Cyclin-K (I79_010592) in Cricetulus griseus [G3HIW4]

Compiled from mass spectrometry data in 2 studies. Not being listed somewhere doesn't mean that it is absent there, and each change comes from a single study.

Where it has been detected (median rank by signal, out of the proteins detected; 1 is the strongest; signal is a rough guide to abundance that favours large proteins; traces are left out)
- CHO-K1GS cells — #2500 of 4700 (1 study)
- CHO-K1 cells — #2900 of 5500 (1 study)

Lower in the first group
- stationary phase (168 h) vs exponential growth phase (96 h) — non-antibody-producing CHO-K1GS cells grown in shake-flask culture — 1.7× (n=4)